Title: Bacillus subtilis malS (NAD-dependent malic enzyme 3)

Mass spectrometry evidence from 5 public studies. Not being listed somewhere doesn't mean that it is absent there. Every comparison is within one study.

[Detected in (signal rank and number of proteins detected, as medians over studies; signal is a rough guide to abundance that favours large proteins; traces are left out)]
  spores and germinating cells	no. 32 of 1500 (1 study)
  spores	no. 31 of 1300 (1 study)
  cultured cells	no. 790 of 1700 (2 studies, 97 to 1500)

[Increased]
  Bacillus subtilis PY79 wild-type cells | 3% ethanol (60 min) vs untreated | quantified only in WT ethanol (n=3)
  Bacillus subtilis PY79 cells with stop codons in rsbRA and rsbS and deletion of other stressosome components | 3% ethanol (60 min) vs untreated, in rsbRA/rsbS stop-codon strain | quantified only in Stop ethanol (n=3)
  Bacillus subtilis cultures grown in LB medium at 37 °C | 15 min at 54 °C vs before heat shock, wild type | 10-fold (n=3)
  Bacillus subtilis cultures grown in LB medium at 37 °C | 30 min at 54 °C vs before heat shock, wild type | 9.7-fold (n=3)
  Bacillus subtilis cultures grown in LB medium at 37 °C | 60 min at 54 °C vs before heat shock, wild type | 7.2-fold (n=3)
  Bacillus subtilis 168 cells grown in LB | transition phase vs late exponential phase, (p)ppGpp0 mutant | quantified only in ppGpp0 transition (n=4)